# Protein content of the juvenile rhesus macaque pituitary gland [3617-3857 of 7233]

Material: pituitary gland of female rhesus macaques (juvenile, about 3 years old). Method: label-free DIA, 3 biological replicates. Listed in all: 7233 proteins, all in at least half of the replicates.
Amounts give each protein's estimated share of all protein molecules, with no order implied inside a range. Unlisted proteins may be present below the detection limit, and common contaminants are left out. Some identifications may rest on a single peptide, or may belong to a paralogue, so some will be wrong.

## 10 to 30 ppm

| gene or accession | accession | protein |
| --- | --- | --- |
| A0A0H4LVF2 | A0A0H4LVF2 | Immunglobulin light chain variable region |
| A0A1D5Q0I1 | A0A1D5Q0I1 |  |
| A0A1D5Q3X8 | A0A1D5Q3X8 |  |
| A0A1D5Q699 | A0A1D5Q699 |  |
| A0A1D5Q7E8 | A0A1D5Q7E8 |  |
| A0A1D5Q7V1 | A0A1D5Q7V1 |  |
| A0A1D5Q875 | A0A1D5Q875 |  |
| A0A1D5QAG2 | A0A1D5QAG2 |  |
| A0A1D5QDY1 | A0A1D5QDY1 |  |
| A0A1D5QN08 | A0A1D5QN08 |  |
| A0A1D5QNT4 | A0A1D5QNT4 |  |
| A0A1D5QXF3 | A0A1D5QXF3 |  |
| A0A1D5QXK7 | A0A1D5QXK7 | Thrombospondin type laminin G domain and EAR repeats |
| A0A1D5R120 | A0A1D5R120 |  |
| A0A1D5R8V4 | A0A1D5R8V4 |  |
| A0A1D5R909 | A0A1D5R909 |  |
| A0A1D5RCC5 | A0A1D5RCC5 |  |
| A0A1D5RFP2 | A0A1D5RFP2 |  |
| A0A1D5RHF5 | A0A1D5RHF5 |  |
| A0A1D5RJM4 | A0A1D5RJM4 |  |
| ABCB7 | G7NS55 | Iron-sulfur clusters transporter ABCB7, mitochondrial |
| ABHD6 | F7HIR3 | Monoacylglycerol lipase ABHD6 |
| ABLIM1 | F6YH63 | Actin binding LIM protein 1 |
| ABRACL | F6UP30 | Costars family protein ABRACL |
| ADPGK | H9FCA4 | ADP-dependent glucokinase |
| ADSSL1 | H9FPS2 | Adenylosuccinate synthetase isozyme 1 |
| AGT | G7MFR4 | Angiotensinogen |
| ALDH1L2 | F6W9P8 | 10-formyltetrahydrofolate dehydrogenase |
| ANO6 | F7GVV8 | Anoctamin |
| ARL6IP1 | A0A1D5R3S8 | ARL6 interacting reticulophagy regulator 1 |
| ASF1A | F6WJH0 | Anti-silencing function 1A histone chaperone |
| B3GALNT1 | F6UCJ0 | Hexosyltransferase |
| B3GNT9 | G7NQ42 | Hexosyltransferase |
| BABAM1 | F6SMG8 | BRISC and BRCA1-A complex member 1 |
| BABAM2 | F7BAE7 | BRISC and BRCA1-A complex member 2 |
| BBS7 | H9EVY8 | Bardet-Biedl syndrome 7 protein homolog |
| C8A | F6U5Q9 | Complement C8 alpha chain |
| C8H8orf82 | F6XB79 | Chromosome 8 C8orf82 homolog |
| CBX8 | H9ZBK9 | Chromobox 8 |
| CD151 | F7BM98 | Tetraspanin |
| CHMP5 | F6TSB3 | Charged multivesicular body protein 5 |
| CHPT1 | H9EVL8 | Cholinephosphotransferase 1 |
| CLASP1 | A0A1D5Q126 | Cytoplasmic linker associated protein 1 |
| CLVS2 | F7EDV5 | Clavesin-2 |
| CNRIP1 | F7G8D9 | CB1 cannabinoid receptor-interacting protein 1 |
| CPT1C | H9FPU8 | Carnitine O-palmitoyltransferase 1, brain isoform isoform 2 |
| CRYZL1 | H9G2N8 | Quinone oxidoreductase-like protein 1 |
| CTSZ | G7N4B3 | Cathepsin Z |
| CYP20A1 | F6VHS1 | Cytochrome P450 family 20 subfamily A member 1 |
| CYTH3 | A0A1D5Q7M6 | Cytohesin 3 |
| DCAF7 | G7NJ76 | DDB1- and CUL4-associated factor 7 |
| DDX50 | A0A1D5QBU0 | ATP-dependent RNA helicase DDX50 |
| DDX59 | F6ZSU5 | Probable ATP-dependent RNA helicase DDX59 |
| DENND2B | F7EMG5 | DENN domain containing 2B |
| DERA | F6XLA4 | Deoxyribose-phosphate aldolase |
| DGKK | A0A1D5R8J9 | Diacylglycerol kinase |
| DNM3 | F7FCG5 | Dynamin-3 |
| DRG1 | F6TF39 | Developmentally-regulated GTP-binding protein 1 |
| EGK_03208 | G7N4F7 | Ethanolamine kinase |
| EGK_03648 | G7N6Z7 | Letm1 RBD domain-containing protein |
| EGK_05680 | G7NAX2 | Fibulin-7 |
| EGK_07189 | G7NF70 | Protein transport protein sec16 |
| EGK_10297 | G7NMR2 | DET1- and DDB1-associated protein 1 |
| EGK_10361 | G7NNH1 | GATA-type domain-containing protein |
| EGK_11784 | G7MJ05 | PDZ GRASP-type domain-containing protein |
| EGK_12043 | G7MJL9 | RING-box protein 2 |
| EGK_12662 | G7NQJ0 | HIRA-interacting protein 3 |
| EGK_15148 | G7MPW0 | CMP-sialic acid transporter |
| EGK_15403 | G7MQM8 | Golgi-associated PDZ and coiled-coil motif-containing protein |
| EGK_16133 | G7MS26 | ATP-binding cassette sub-family E member 1 |
| EGK_17334 | G7MWL4 | Diphthine--ammonia ligase |
| EGK_17525 | G7MXJ1 | Paracingulin |
| EGK_18277 | G7MY99 | Nesprin-2 |
| EGK_18377 | G7MYT2 | Iron-sulfur cluster assembly 2 homolog, mitochondrial |
| EGK_19037 | G7MZJ3 | RPE-spondin |
| EGK_19207 | G7MZY7 | NudC domain-containing protein 1 |
| EGK_20226 | G7NS08 | CD99 antigen |
| EPHX2 | F7FFT0 | Bifunctional epoxide hydrolase 2 |
| ERN1 | F6WBI3 | Serine/threonine-protein kinase/endoribonuclease IRE1 |
| EXOC8 | F7BWL3 | Exocyst complex component 8 |
| F6QY71 | F6QY71 |  |
| F6T707 | F6T707 |  |
| F6T7J4 | F6T7J4 |  |
| F6UQX2 | F6UQX2 |  |
| F6UW16 | F6UW16 |  |
| F6VEP0 | F6VEP0 |  |
| F6W9H1 | F6W9H1 |  |
| F6Z9D7 | F6Z9D7 |  |
| F7C878 | F7C878 |  |
| F7CDY6 | F7CDY6 |  |
| F7CM14 | F7CM14 |  |
| F7CYH0 | F7CYH0 |  |
| F7F4P7 | F7F4P7 |  |
| F7F619 | F7F619 |  |
| F7GZF7 | F7GZF7 |  |
| F7HIK9 | F7HIK9 |  |
| F7HQM6 | F7HQM6 |  |
| FOCAD | F7DMA4 | Focadhesin |
| FOXK1 | F6WXZ2 | Forkhead box protein K1 |
| G7NA88 | G7NA88 |  |
| GALE | H9EVN6 | UDP-glucose 4-epimerase |
| GGT5 | H9Z2M1 | Glutathione hydrolase 5 proenzyme |
| GHITM | F6YLT5 | Growth hormone-inducible transmembrane protein |
| GIT2 | F7BFQ7 | GIT ArfGAP 2 |
| GPC6 | A0A1D5Q5G4 | Glypican 6 |
| GPHN | H9FNK4 | Gephyrin |
| H9FU37 | H9FU37 |  |
| H9FWB0 | H9FWB0 |  |
| HBS1L | H9EV10 | HBS1-like protein |
| HOOK1 | F7A7W9 | Hook microtubule tethering protein 1 |
| HSDL2 | F6PT11 | Hydroxysteroid dehydrogenase-like protein 2 |
| ICA1L | G7N8P6 | Islet cell autoantigen 1 like |
| ICAM1 | G7NKZ5 | Intercellular adhesion molecule 1 |
| JAG2 | H9FSG9 | Uridine diphosphate glucose pyrophosphatase NUDT14 |
| KDELR1 | F6ZF67 | ER lumen protein-retaining receptor |
| KLC4 | F7G101 | Kinesin light chain |
| KSR1 | F7F1U6 | Kinase suppressor of ras 1 |
| LAMA4 | F6PZI2 | Laminin subunit alpha-4 |
| LBR | F7EBC6 | Delta(14)-sterol reductase LBR |
| LNPEP | F7A1I2 | Leucyl-cystinyl aminopeptidase |
| LOC695047 | A0A1D5QLY4 | Regulator of solute carriers 1 |
| LOC720399 | F7HJP6 | 3-keto-steroid reductase/17-beta-hydroxysteroid dehydrogenase 7 |
| LONP2 | F6TCX7 | Lon protease homolog 2, peroxisomal |
| LRCH4 | G7MNU9 | Leucine-rich repeat and calponin homology domain-containing protein 4 |
| LUC7L3 | A0A1D5R0D5 | Luc7-like protein |
| LYRM4 | H9FMX8 | LYR motif-containing protein 4 isoform 1 |
| MAN1C1 | F6SE05 | alpha-1,2-Mannosidase |
| MAN2A1 | F7EHM7 | Alpha-mannosidase |
| MAP4K3 | H9EU76 | Mitogen-activated protein kinase kinase kinase kinase |
| MGMT | F7B443 | Methylated-DNA--protein-cysteine methyltransferase |
| MOCS3 | F7H4A1 | Adenylyltransferase and sulfurtransferase MOCS3 |
| MPRIP | F6XBH9 | Myosin phosphatase Rho-interacting protein |
| MRE11 | F6XTP2 | Double-strand break repair protein |
| MRPL10 | F7DIB5 | Large ribosomal subunit protein uL10m |
| MRPL13 | F7HQC8 | Large ribosomal subunit protein uL13m |
| MRPL14 | F7B3S2 | Large ribosomal subunit protein uL14m |
| MRPL23 | A0A1D5RH64 | Large ribosomal subunit protein uL23m |
| MRPL28 | F6Y8S5 | Large ribosomal subunit protein bL28m |
| MRPS34 | F6Y7X0 | 28S ribosomal protein S34, mitochondrial |
| MSH6 | F6UF63 | DNA mismatch repair protein |
| N6AMT2 | I2CY46 | EEF1A lysine methyltransferase 1 |
| NBL1 | A0A1D5Q2D2 | Neuroblastoma suppressor of tumorigenicity 1 |
| NCLN | H9EQB1 | Nicalin |
| NDRG4 | A0A1D5QAP4 | Protein NDRG4 |
| NEBL | A0A1D5RAK7 | LIM and SH3 domain protein 1 |
| NELFA | H9FZF2 | Negative elongation factor A |
| NF1 | H9ENQ9 | Neurofibromin |
| NRP1 | F7HHM6 | Neuropilin |
| NRSN1 | F6UVQ1 | Neurensin-1 |
| NUP153 | F6V9A5 | Nuclear pore complex protein Nup153 |
| NUP50 | F6YDF5 | Nuclear pore complex protein Nup50 |
| NUP58 | F6XZS8 | Nucleoporin 58 |
| NUP85 | A0A1D5RJP4 | Nuclear pore complex protein Nup85 |
| PAPSS2 | F7HUI6 | 3'-phosphoadenosine 5'-phosphosulfate synthase 2 |
| PBDC1 | F7BGP6 | Polysaccharide biosynthesis domain containing 1 |
| PDK2 | G7NHF8 | Protein-serine/threonine kinase |
| PDS5B | A0A1D5QBR0 | PDS5 cohesin associated factor B |
| PEX11B | F7GPR9 | Peroxisomal biosis factor 11 beta |
| PGAP4 | F7HRC5 | Post-GPI attachment to proteins GalNAc transferase 4 |
| PICALM | F7B1V4 | Phosphatidylinositol-binding clathrin assembly protein |
| PIK3AP1 | F7G0A0 | Phosphoinositide 3-kinase adapter protein 1 |
| PLSCR3 | F6U2A9 | Phospholipid scramblase |
| PNMA1 | F7CEG4 | PNMA family member 1 |
| POLR1D | G7NJU4 | DNA-directed RNA polymerases I and III subunit RPAC2 |
| POLR2C | F6VRF4 | DNA-directed RNA polymerase II subunit RPB3 |
| POLR3B | F6WH42 | DNA-directed RNA polymerase subunit beta |
| PPOX | F6WU54 | Protoporphyrinogen oxidase |
| PRKAG1 | A0A1D5QVK6 | 5'-AMP-activated protein kinase subunit gamma-1 |
| PRSS22 | A0A1D5R5A4 | Serine protease 22 |
| PSD3 | F6PKT2 | PH and SEC7 domain-containing protein 3 isoform b |
| PSEN1 | F7AGU8 | Presenilin |
| PTGES3L | F6PQH0 | Alanyl-tRNA editing protein Aarsd1 |
| PTGFRN | F7CQ58 | Prostaglandin F2 receptor negative regulator |
| PTGS1 | A0A1D5RDI5 | Prostaglandin-endoperoxide synthase 1 |
| PUM1 | F7GNR6 | Pumilio homolog 1 |
| RAB9A | F6Z6I1 | small monomeric GTPase |
| RAD50 | A0A1D5QY99 | DNA repair protein RAD50 |
| RAD54L2 | A0A1D5Q8I1 | Helicase ARIP4 |
| RANBP6 | H9FSX5 | Ran-binding protein 6 |
| RBBP5 | A0A1D5QC74 | Retinoblastoma-binding protein 5 |
| RBM15 | F6V5Q1 | RNA-binding protein 15 |
| RDH5 | A0A1D5RBW9 | Biogenesis of lysosome-related organelles complex 1 subunit 1 |
| RGL1 | F7FYX4 | Ral guanine nucleotide dissociation stimulator like 1 |
| RNMTL1 | G7NHK1 | RNA methyltransferase-like protein 1 |
| RP2 | G7NT32 | Protein XRP2 |
| RPAP3 | F6QTD8 | RNA polymerase II-associated protein 3 |
| SARS2 | H9EXI9 | Serine--tRNA ligase, mitochondrial |
| SEPTIN6 | F6TJ60 | Septin |
| SFXN2 | F7FUJ4 | Sidoreflexin |
| SH3GLB1 | A0A1D5Q796 | Endophilin-B1 |
| SHB | F7F3C2 | SH2 domain containing adaptor protein B |
| SHBG | F6Z7N8 | Sex hormone-binding globulin |
| SKIC2 | A0A1D5Q9D5 | Superkiller complex protein 2 |
| SLC16A7 | F7HT13 | Monocarboxylate transporter 2 |
| SLC25A36 | H9EQZ4 | Solute carrier family 25 member 36 |
| SLC25A46 | I0FL96 | Mitochondrial outer membrane protein SLC25A46 |
| SLC35B1 | F7DY48 | Solute carrier family 35 member B1 |
| SMNDC1 | F7CVM3 | Survival of motor neuron-related-splicing factor 30 |
| SNX29 | F6SDQ2 | Sorting nexin 29 |
| SPART | F6YG32 | Spartin |
| STAM2 | F7B1Q8 | Signal transducing adaptor molecule 2 |
| STRIP1 | F7GRI9 | Striatin-interacting protein 1 |
| SYAP1 | G7NSB4 | Synapse-associated protein 1 |
| TBCC | F7BNI0 | Tubulin-specific chaperone C |
| TENM3 | A0A1D5QMW9 | Teneurin-3 |
| THEM6 | I2CUF3 | Protein THEM6 |
| THOC6 | F6RR22 | THO complex subunit 6 |
| TMEM184C | A0A1D5RL68 | Transmembrane protein 184C |
| TMEM87A | F7GAX2 | Transmembrane protein 87A |
| TMOD2 | A0A1D5QAZ4 | Tropomodulin 2 |
| TNPO3 | A0A1D5Q969 | Transportin-3 |
| TTC1 | F7AF32 | Tetratricopeptide repeat protein 1 |
| TTLL12 | H9F929 | Tubulin--tyrosine ligase-like protein 12 |
| TWSG1 | F7G4Z4 | Twisted gastrulation BMP signaling modulator 1 |
| UBE2O | F7D5M6 | (E3-independent) E2 ubiquitin-conjugating enzyme |
| UBTF | G7NIX4 | Nucleolar transcription factor 1 |
| UBXN6 | F6VEF6 | UBX domain-containing protein 6 |
| USP48 | H9G0M1 | Ubiquitin carboxyl-terminal hydrolase 48 |
| VAC14 | F6RXT2 | Protein VAC14 homolog |
| VAMP7 | F6UTB2 | Vesicle-associated membrane protein 7 |
| VMO1 | F7HR94 | Vitelline membrane outer layer protein 1 homolog |
| VPS25 | F6UGE3 | Vacuolar protein-sorting-associated protein 25 |
| WASHC5 | H9G2L5 | WASH complex subunit 5 |
| WDR54 | A0A1D5RKB7 | WD repeat domain 54 |
| WNK2 | F6RC61 | non-specific serine/threonine protein kinase |
| YEATS4 | G7N7M0 | YEATS domain-containing protein 4 |
| YTHDF3 | A0A1D5RKK7 | YTH domain-containing family protein |
| ZC3H11A | F7D104 | Zinc finger CCCH domain-containing protein 11A |

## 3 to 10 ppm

| gene or accession | accession | protein |
| --- | --- | --- |
| A0A1D5QWG2 | A0A1D5QWG2 |  |
| ATE1 | F7E872 | arginyltransferase |
| CDKN2AIP | F6V1G3 | CDKN2A interacting protein |
| EGK_14658 | G7MRE2 | E3 ubiquitin-protein ligase PPP1R11 |
| F7HJI6 | F7HJI6 |  |
| FLAD1 | F6VZZ3 | FAD synthase |
| FUT8 | F7BVV0 | Alpha-(1,6)-fucosyltransferase |
| LSAMP | F7FED6 | Limbic system associated membrane protein |
| NDUFAF7 | F7GTQ9 | Protein arginine methyltransferase NDUFAF7 |
| THOC2 | A0A1D5RAR1 | THO complex subunit 2 |
| TMEM178B | A0A1D5RKN8 | Transmembrane protein 178B |
| TMEM245 | F6YZK4 | Transmembrane protein 245 |
| UBL4A | F7FHB2 | Ubiquitin like 4A |